**eIF3l – Eukaryotic translation initiation factor 3 subunit L in Drosophila melanogaster**

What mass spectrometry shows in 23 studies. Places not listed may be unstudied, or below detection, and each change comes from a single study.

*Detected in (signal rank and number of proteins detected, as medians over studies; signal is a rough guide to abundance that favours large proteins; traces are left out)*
- preblastoderm embryo extract | rank 240 of 2500 (1 study)
- S2R+ cells | rank 480 of 4200 (1 study)
- embryo | rank 330 of 1600 (1 study)
- prepupa | rank 770 of 6900 (1 study)
- male accessory gland | rank 430 of 1500 (1 study)
- flight muscle | rank 570 of 2200 (1 study)
- testis | rank 980 of 5700 (1 study)
- midgut | rank 510 of 1400 (3 studies, 430 to 520)
- S2 cells (Drosophila melanogaster with Cricket paralysis virus) | rank 500 of 1400 (1 study)
- S2 cells | rank 510 of 1400 (1 study)
- whole body | rank 1000 of 4900 (2 studies, 590 to 1500)
- larva | rank 1100 of 5100 (2 studies, 730 to 1400)
- head | rank 1100 of 4600 (4 studies, 360 to 1600)
- trachea | rank 460 of 700 (1 study)

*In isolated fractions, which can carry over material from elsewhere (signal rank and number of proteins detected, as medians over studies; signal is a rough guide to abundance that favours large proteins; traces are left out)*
- L2-4 cells, final pellet | rank 300 of 3300 (1 study)
- embryo, nucleus | rank 330 of 3600 (1 study)
- S2 cells, lipid droplets | rank 420 of 4100 (1 study)
- L2-4 cells, membranes | rank 430 of 3900 (1 study)
- L2-4 cells, cytoplasm | rank 440 of 3300 (1 study)
- L2-4 cells, soluble nuclear extract | rank 490 of 3800 (1 study)
- L2-4 cells, chromatin | rank 470 of 3400 (1 study)

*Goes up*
- P. entomophila infection (16 h) vs uninfected, in dissected guts of adult female Drosophila melanogaster: 1.8-fold (n=5)

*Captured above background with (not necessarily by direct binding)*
- Golgi Mgat2-TurboID vs cytosolic V5-TurboID labeling, in NeutrAvidin pull-downs of biotinylated proteins from fat body of Drosophila melanogaster larvae 0 h after wing imaginal disc ablation: 2.1-fold (n=3)
- dSTING-MiniTurbo pull-down vs EGFP control, in streptavidin pull-downs of biotinylated proteins from Drosophila S2 cells: 2-fold (n=6)
- Myc-GFP-Hakai short pull-down vs Myc-GFP alone, in GFP-trap pull-downs from Drosophila S2R+ cells: quantified only in Hakai short (n=2)